VIT_05s0020g02540 – Dienelactone hydrolase domain-containing protein in Vitis vinifera

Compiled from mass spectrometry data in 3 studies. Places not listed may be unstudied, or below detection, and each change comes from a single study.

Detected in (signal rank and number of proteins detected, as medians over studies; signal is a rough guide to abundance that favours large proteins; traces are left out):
- leaf — no. 300 of 2900 (1 study)
- leaf (Vitis vinifera with Grapevine red blotch virus) — no. 320 of 3000 (1 study)
- leaf petiole (Vitis vinifera with Grapevine red blotch virus) — no. 460 of 4000 (1 study)
- leaf petiole — no. 510 of 3900 (1 study)
- young leaf — no. 470 of 2400 (1 study)
- young leaf (Vitis vinifera with Grapevine red blotch virus) — no. 520 of 2400 (1 study)
- berry skin (Vitis vinifera with Vitis berlandieri with Vitis riparia) — no. 490 of 1000 (1 study)
- berry skin — no. 490 of 1000 (1 study)
- berry skin (Vitis vinifera with Vitis labrusca) — no. 470 of 820 (1 study)

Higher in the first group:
- berry mesocarp of Niagara Rosada grapevine; veraison vs pre-veraison: quantified only in Veraison (n=3)
- berry mesocarp of Niagara Rosada grapevine; post-veraison vs pre-veraison: quantified only in Post-veraison (n=3)
- berry mesocarp of Niagara Rosada grapevine; post-veraison vs veraison: 3.2× (n=3)